# Nardilysin (Nrd1) in Rattus norvegicus

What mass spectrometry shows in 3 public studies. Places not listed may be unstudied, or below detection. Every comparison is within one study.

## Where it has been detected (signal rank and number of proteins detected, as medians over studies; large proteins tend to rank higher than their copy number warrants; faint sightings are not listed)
neurointermediate lobe of pituitary; no. 490 of 7800 (1 study)
R28 cells; no. 2800 of 4200 (1 study)

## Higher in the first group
membrane-enriched fraction of rat L6 myoblast cell line differentiated into myotubes | 7-day myotubes vs undifferentiated myoblasts | 1.3-fold (n=3)